## Homo sapiens COPA – Coatomer subunit alpha (entries 1 to 256 of 1280)

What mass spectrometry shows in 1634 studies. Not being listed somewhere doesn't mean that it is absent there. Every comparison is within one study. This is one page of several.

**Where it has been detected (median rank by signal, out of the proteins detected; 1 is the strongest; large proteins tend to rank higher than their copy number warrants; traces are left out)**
• THP-1 macrophages (Homo sapiens with Vaccinia virus)	#40 of 7200 (1 study)
• C3A cells	#28 of 3400 (1 study)
• SK-HEP-1 cells	#32 of 3600 (1 study)
• SNU-C5 cells (Homo sapiens with Escherichia coli)	#54 of 9100 (1 study)
• SNU-C5 cells	#54 of 8000 (1 study)
• MCF7 and T47D cells	#53 of 7400 (1 study)
• bone marrow-derived mesenchymal stromal cells	#16 of 650 (1 study)
• osteoblasts	#56 of 7100 (1 study)
• iPSC-derived neuronal cells	#60 of 7600 (1 study)
• urothelial tumoroids	#43 of 3800 (1 study)
• MRC-5 cells (Homo sapiens with Simian adenovirus Y25 with Severe acute respiratory syndrome coronavirus 2)	#57 of 5900 (1 study)
• renal proximal tubular epithelial cells	#67 of 7500 (1 study)
• renal proximal tubular epithelial cells (Homo sapiens with BK polyomavirus)	#67 of 7500 (1 study)
• internal thoracic artery endothelial cells	#46 of 3000 (1 study)
• TIG-3 cells	#69 of 6700 (1 study)
• RERF-LC-KJ cells	#49 of 3300 (1 study)
• myospheres	#44 of 2500 (1 study)
• ovarian clear cell carcinoma cells	#70 of 6100 (1 study)
• cervical squamous cell carcinoma cells	#72 of 6300 (1 study)
• HFFF2 cells (Homo sapiens with Human betaherpesvirus 5)	#75 of 6800 (1 study)
• kidney tubular epithelial cells	#93 of 9200 (1 study)
• placenta barrier model	#85 of 7000 (1 study)
• lymphoblastoid cells	#62 of 3600 (2 studies, 47 to 77)
• BxPC-3 cells	#60 of 3300 (3 studies, 59 to 440)
• HFFF2 cells	#86 of 6700 (1 study)
• LM2 cells	#91 of 7400 (1 study)
• NCI-H929 cells	#100 of 8500 (1 study)
• SaOS-2 cells	#92 of 7000 (1 study)
• urothelial cells (Homo sapiens with BK polyomavirus)	#96 of 7500 (1 study)
• fibroblasts (Homo sapiens with human cytomegalovirus)	#90 of 6600 (1 study)
• urothelial cells	#98 of 7500 (1 study)
• bladder cancer cell lines	#82 of 4900 (1 study)
• low-grade serous ovarian cancer cells	#69 of 3400 (1 study)
• HFFF-TERT fibroblasts (Homo sapiens with Vaccinia virus)	#100 of 6900 (2 studies, 77 to 120)
• D283 Med cells	#120 of 9600 (1 study)
• Hep3B2.1-7 cells	#100 of 6600 (1 study)
• 1BR3-hTERT cells	#110 of 7400 (1 study)
• HFFF-TERT fibroblasts	#100 of 6900 (2 studies, 73 to 140)
• lentoid bodies	#120 of 8700 (1 study)
• HFFF-TERT fibroblasts (Homo sapiens with Human betaherpesvirus 5)	#110 of 7000 (2 studies, 73 to 140)
• C-28/I2 cells	#79 of 3800 (1 study)
• urothelial tumor cells	#78 of 3700 (1 study)
• Tig120 fibroblasts	#80 of 3500 (1 study)
• HCCLM3 cells	#100 of 5800 (1 study)
• HFFF-TERT fibroblasts (Homo sapiens with human cytomegalovirus)	#100 of 5800 (1 study)
• NCI-H1568 cells	#120 of 7200 (1 study)
• TT cells	#130 of 8100 (1 study)
• MDA-MB-231-LM2 cells	#110 of 5600 (1 study)
• fibroblasts (Homo sapiens with Murine respirovirus)	#120 of 7300 (1 study)
• pleura	#110 of 5500 (1 study)
• Huh7 cells (Homo sapiens with SARS coronavirus)	#120 of 6500 (1 study)
• mesangial cells	#120 of 6800 (1 study)
• SW1710 cells	#77 of 2500 (1 study)
• A549-hACE2 cells	#130 of 6700 (1 study)
• exocrine pancreas parenchyma	#77 of 2500 (1 study)
• osteosarcoma cells	#130 of 7100 (1 study)
• fibroblasts (Homo sapiens with Human betaherpesvirus 5)	#130 of 6900 (1 study)
• LS1034 cells	#140 of 7900 (1 study)
• A549-hACE2 cells (Homo sapiens with Severe acute respiratory syndrome coronavirus 2)	#130 of 6700 (1 study)
• HEK293T cells (Homo sapiens with Severe acute respiratory syndrome coronavirus 2)	#120 of 5200 (1 study)
• LS180 cells	#170 of 11000 (1 study)
• pericytes	#130 of 6500 (1 study)
• OKF6/TERT1 cells	#100 of 4100 (1 study)
• GSC456 glioblastoma stem cells	#140 of 7000 (1 study)
• iPSC-derived astrocytes (Homo sapiens with JC polyomavirus)	#140 of 7600 (1 study)
• KBM-7 cells	#140 of 7500 (1 study)
• SCaBER cells	#120 of 5400 (1 study)
• GAMG cells	#140 of 7000 (2 studies, 57 to 220)
• bone marrow stromal stem cells	#100 of 3700 (1 study)
• giant cell tumor of bone cells	#140 of 7000 (1 study)
• transplanted colon organoids	#120 of 4700 (1 study)
• iPSC-derived neural cells	#160 of 8300 (1 study)
• COR-L24 cells	#160 of 8500 (1 study)
• LM3 cells	#130 of 5300 (1 study)
• SNU-423 cells	#140 of 6600 (1 study)
• cultured cancer cells	#160 of 8300 (1 study)
• KM12L4a cells	#140 of 5600 (1 study)
• Panc 10.05 cells	#130 of 5500 (1 study)
• SW1463 cells	#170 of 8600 (1 study)
• RC-K8 cells	#160 of 7800 (1 study)
• MDA-MB-468 cells	#140 of 5600 (5 studies, 80 to 300)
• liver sinusoidal endothelial cells	#160 of 6800 (1 study)
• cancer-associated fibroblasts	#150 of 6700 (2 studies, 70 to 240)
• Huh7 cells (Homo sapiens with MERS coronavirus)	#160 of 6900 (1 study)
• A549 cells (Homo sapiens with Simian adenovirus Y25 with Severe acute respiratory syndrome coronavirus 2)	#150 of 6400 (1 study)
• embryoid bodies	#160 of 7200 (1 study)
• hTERT RPE-1 cells	#160 of 7100 (3 studies, 100 to 400)
• stem cell-derived cerebral organoids	#150 of 5600 (1 study)
• VM-Cub-1 cells	#96 of 2400 (1 study)
• meibomian gland carcinoma cells	#120 of 3800 (1 study)
• bone marrow mesenchymal stem cells	#130 of 4000 (3 studies, 37 to 810)
• HLE-B3 cells	#140 of 4600 (1 study)
• colon goblet cells	#170 of 6800 (1 study)
• retinal pigment epithelium	#170 of 7100 (1 study)
• NALM-6 cells	#180 of 8100 (1 study)
• peripheral blood mononuclear cells	#160 of 5900 (5 studies, 75 to 1000)
• hepatic stellate cells	#160 of 6400 (1 study)
• synovial membrane	#170 of 7000 (1 study)
• TEX cells	#170 of 6800 (1 study)
• BJ-5ta cells	#170 of 6400 (1 study)
• cancer cell lines	#180 of 6900 (2 studies, 100 to 250)
• SGBS preadipocytes	#110 of 2600 (1 study)
• brain microvascular endothelial cells	#150 of 4900 (5 studies, 140 to 340)
• cartilage chondrocytes	#120 of 3100 (1 study)
• JJN-3 cells	#200 of 8400 (1 study)
• UPMM2 cells	#120 of 3000 (1 study)
• OCI-Ly1 cells	#190 of 7900 (1 study)
• decidua	#95 of 1900 (1 study)
• U1 cells (Homo sapiens with Human immunodeficiency virus 1)	#180 of 6400 (1 study)
• WM239A cells	#190 of 7200 (1 study)
• trophectoderm stem cells	#120 of 3000 (1 study)
• mesenchymal stem cells	#160 of 4800 (4 studies, 59 to 290)
• BJ fibroblasts	#110 of 2500 (1 study)
• SW1990 cells	#190 of 7000 (1 study)
• pancreas	#140 of 3600 (6 studies, 100 to 670)
• gastric tumor tissue	#88 of 1500 (1 study)
• HaCaT cells (Homo sapiens with Human alphaherpesvirus 1)	#180 of 5800 (1 study)
• SCC13 cells	#150 of 4400 (1 study)
• Caco-2 cells (Homo sapiens with Severe acute respiratory syndrome coronavirus 2)	#160 of 5100 (4 studies, 79 to 250)
• pancreatic tumor epithelium	#130 of 3200 (1 study)
• macrophages	#140 of 3600 (2 studies)
• SU.86.86 cells	#210 of 7900 (1 study)
• PC-3 cells	#180 of 5800 (10 studies, middle half 150 to 430)
• fibroblasts	#180 of 5700 (6 studies, 74 to 540)
• ovarian carcinoma	#160 of 4400 (1 study)
• pancreatic duct-like organoids	#180 of 5200 (2 studies, 140 to 210)
• cultured breast cell line	#210 of 6900 (1 study)
• 1321N1 cells	#260 of 11000 (1 study)
• iPSC-derived retinal pigment epithelium	#220 of 7600 (1 study)
• THP-1 cells (Homo sapiens with Semliki Forest virus)	#170 of 4900 (1 study)
• UPMM3 cells	#140 of 3200 (1 study)
• intestinal epithelial cell monolayers	#180 of 5500 (1 study)
• organotypic epidermis	#200 of 6700 (1 study)
• ABC-1 cells	#140 of 3300 (1 study)
• HFF-1 cells (Homo sapiens with Human betaherpesvirus 5)	#180 of 5100 (1 study)
• K029A cells	#210 of 6600 (1 study)
• valve interstitial cells	#220 of 7600 (1 study)
• Huh7 cells (Homo sapiens with Severe acute respiratory syndrome coronavirus 2)	#200 of 5900 (2 studies, 180 to 210)
• A-498 cells	#190 of 5300 (2 studies, 140 to 230)
• pancreatic islets	#180 of 4700 (3 studies, 110 to 210)
• peripheral blood AML blasts	#190 of 5500 (1 study)
• endothelial cells	#130 of 2700 (2 studies, 30 to 240)
• NCH82 cells	#130 of 2600 (1 study)
• SW480 and SW620 cells	#160 of 3700 (1 study)
• enteroids	#210 of 6300 (1 study)
• KYSE-270 cells	#240 of 8300 (1 study)
• ovarian tumor	#230 of 7300 (3 studies, 170 to 450)
• pancreatic stellate cells	#170 of 4200 (1 study)
• 293T cells (Homo sapiens with Severe acute respiratory syndrome coronavirus 2)	#230 of 7600 (1 study)
• pancreatic stroma	#120 of 2000 (1 study)
• HFF cells infected with parasites (Toxoplasma gondii with Homo sapiens)	#170 of 4000 (1 study)
• CD4+CCR6+ T cells	#190 of 5000 (1 study)
• Calu-3 cells (Homo sapiens with Severe acute respiratory syndrome coronavirus 2)	#230 of 7400 (4 studies, 95 to 460)
• H226 cells	#150 of 3100 (1 study)
• HepAD38 cells	#180 of 4400 (1 study)
• prostate tumor xenograft	#110 of 1500 (1 study)
• UM-UC-3 cells	#180 of 4100 (2 studies, 120 to 240)
• proximal tubular epithelial cells	#220 of 6400 (1 study)
• KM12 cells	#210 of 5500 (2 studies, 180 to 240)
• MM6 cells	#220 of 5900 (1 study)
• exocrine pancreas	#220 of 5800 (2 studies, 200 to 230)
• DKFZ-BT66 cells	#220 of 5700 (1 study)
• BT-549 cells	#220 of 5900 (4 studies, 130 to 590)
• N/TERT keratinocytes	#200 of 4700 (1 study)
• VL-17A cells	#220 of 6100 (1 study)
• naive pluripotent stem cells	#190 of 4300 (1 study)
• Mono-Mac-6 cells	#220 of 6000 (1 study)
• BT-474 cells	#220 of 5800 (4 studies, 57 to 390)
• NB1 cells	#270 of 8300 (2 studies, 110 to 420)
• H4 cells	#210 of 5100 (1 study)
• pancreatic β-like cell spheroids	#140 of 2400 (1 study)
• WI-38 cells	#150 of 2500 (1 study)
• A673 cells	#230 of 5900 (2 studies, 190 to 270)
• Caco-2 cells	#200 of 4500 (7 studies, 67 to 480)
• acute myeloid leukemia cells	#200 of 4300 (1 study)
• NCI-H838 cells	#170 of 3100 (1 study)
• foreskin fibroblasts	#160 of 3000 (3 studies, 81 to 530)
• gingival fibroblasts (Homo sapiens with Human alphaherpesvirus 1)	#220 of 5200 (1 study)
• A549 cells (Homo sapiens with Human adenovirus C serotype 5)	#230 of 5600 (1 study)
• aortic smooth muscle cells	#220 of 5300 (1 study)
• NUGC cells	#140 of 2200 (1 study)
• pericytes (Homo sapiens with Human immunodeficiency virus 1 with Severe acute respiratory syndrome coronavirus 2)	#240 of 6500 (1 study)
• Burkitt lymphoma tumor	#210 of 4900 (1 study)
• SK-N-SH cells (Homo sapiens with Severe acute respiratory syndrome coronavirus 2)	#210 of 4600 (1 study)
• HPNE cells	#220 of 4900 (1 study)
• MEL202 R625G-DEG cells	#270 of 7900 (1 study)
• iPSC-derived endothelial cells	#250 of 6700 (1 study)
• GP2d cells	#240 of 6200 (1 study)
• PNT1A cells	#220 of 5300 (1 study)
• iPSC-derived cardioids	#210 of 4600 (1 study)
• SiHa cells (Homo sapiens with Human papillomavirus type 16)	#200 of 3900 (1 study)
• low-density neutrophils	#180 of 3200 (1 study)
• A549 cells (Homo sapiens with Influenza B virus)	#230 of 5300 (1 study)
• Calu-3 cells	#270 of 7400 (2 studies, 250 to 300)
• Hs 578T cells	#240 of 5600 (2 studies, 200 to 280)
• metastatic tumor	#140 of 2100 (1 study)
• Ewing sarcoma xenograft tumors (Homo sapiens with Mus musculus)	#240 of 5600 (1 study)
• dermal lymphatic endothelial cells	#220 of 4600 (1 study)
• UPMD2 cells	#180 of 3200 (1 study)
• SD-1 cells	#240 of 5700 (1 study)
• HBEC3-KT cells	#220 of 4600 (1 study)
• bone marrow plasma cells	#230 of 4900 (2 studies, 49 to 400)
• Ewing sarcoma cells	#280 of 7300 (1 study)
• MOLT-4 cells	#240 of 5600 (2 studies, 180 to 300)
• AC16 cells (Homo sapiens with Severe acute respiratory syndrome coronavirus 2)	#210 of 4400 (1 study)
• hESC-derived organoids	#270 of 7200 (1 study)
• WPMY-1 cells	#180 of 3100 (1 study)
• gastric cancer cell lines	#280 of 7500 (1 study)
• myoblasts	#170 of 2700 (2 studies, 150 to 190)
• myoblasts (Homo sapiens with Zika virus)	#190 of 3300 (1 study)
• Patu-T cells	#170 of 2800 (1 study)
• mammary xenograft tumor (Homo sapiens with Mus musculus)	#300 of 8100 (1 study)
• skin-derived mast cells	#210 of 4100 (1 study)
• colon mucosa	#200 of 3700 (4 studies, 150 to 320)
• HUVEC	#260 of 6000 (7 studies, 130 to 470)
• iPS cells	#190 of 3400 (5 studies, 140 to 590)
• podocytes	#170 of 2700 (2 studies, 150 to 190)
• peripheral blood leukemia cells	#250 of 5600 (3 studies, 190 to 290)
• synovial fibroblasts	#190 of 3200 (2 studies, 150 to 230)
• LN-229 cells	#180 of 2900 (1 study)
• PSN1 cells	#320 of 8900 (1 study)
• SKM-1 cells	#260 of 6000 (1 study)
• AsPC-1 cells	#210 of 4000 (3 studies, 150 to 290)
• dental pulp stem cells	#220 of 4400 (1 study)
• honeycomb cyst airway	#200 of 3500 (1 study)
• tumor pericytes	#250 of 5600 (1 study)
• NCI-H660 cells	#330 of 9500 (1 study)
• luminal progenitor cells	#260 of 5800 (1 study)
• EA.hy926 cells	#300 of 7900 (2 studies, 220 to 390)
• hepatic progenitor cells	#200 of 3400 (1 study)
• T2 cells	#230 of 4700 (1 study)
• pericytes (Homo sapiens with Severe acute respiratory syndrome coronavirus 2)	#280 of 6500 (1 study)
• CHP-212 cells	#150 of 1900 (1 study)
• NCI-H292 cells	#160 of 2000 (1 study)
• craniopharyngioma	#210 of 3600 (1 study)
• pancreatic neuroendocrine neoplasm	#290 of 7000 (1 study)
• ME-1 cells	#260 of 5800 (1 study)
• 293T cells	#260 of 5400 (2 studies, 240 to 280)
• breast cell lines	#170 of 2300 (1 study)
• PL-21 cells	#270 of 5700 (1 study)
• LNCaP-abl cells	#150 of 1900 (1 study)
• DKFZ-BT40 cells	#270 of 5600 (1 study)
• SK-MEL-28 cells	#300 of 7000 (2 studies, 170 to 430)
• kidney tubules	#250 of 5000 (1 study)
• QH cells	#210 of 3500 (1 study)
• ARPE-19 cells	#290 of 6600 (2 studies, 200 to 380)
• colon organoids	#210 of 3300 (3 studies, 55 to 930)
• H441 cells	#310 of 7600 (3 studies, 240 to 320)
• HK-2 cells (Homo sapiens with Severe acute respiratory syndrome coronavirus 2)	#240 of 4300 (1 study)
• iPSC-derived myoblasts	#270 of 5700 (1 study)
• Flp-In T-REx 293 cells	#330 of 8300 (1 study)
• intestinal organoid monolayers (Homo sapiens with microbial community)	#290 of 6300 (1 study)
• UT-7 cells	#280 of 5900 (1 study)
• oocytes	#160 of 1900 (1 study)
• OCI-AML2 cells	#270 of 5200 (2 studies, 240 to 290)
• OE33 cells	#250 of 4600 (2 studies, 230 to 270)